## Metabolites identified in an Acinetobacter lwoffii culture grown 72 h without bile acids

Acinetobacter lwoffii is an aerobic Gram-negative bacterium found on skin and in the environment. It was grown for 72 hours in growth medium with no bile acids added, as the untreated reference in a study of how bacteria respond to bile acids. Compounds were named by matching tandem mass spectra to public spectral libraries.

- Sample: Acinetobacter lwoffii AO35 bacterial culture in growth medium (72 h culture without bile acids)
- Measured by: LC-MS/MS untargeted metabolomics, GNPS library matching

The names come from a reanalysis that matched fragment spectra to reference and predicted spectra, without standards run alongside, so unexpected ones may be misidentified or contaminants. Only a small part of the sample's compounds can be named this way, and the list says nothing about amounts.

- cyclo(Tyr-Pro)
- Phe-C4:0

Butyryl-phenylalanine belongs to the N-acyl amino acids, a class of lipid-like compounds that bacteria produce. Cyclo(Tyr-Pro) is a diketopiperazine made by many bacteria, though it can also form in heated peptone media.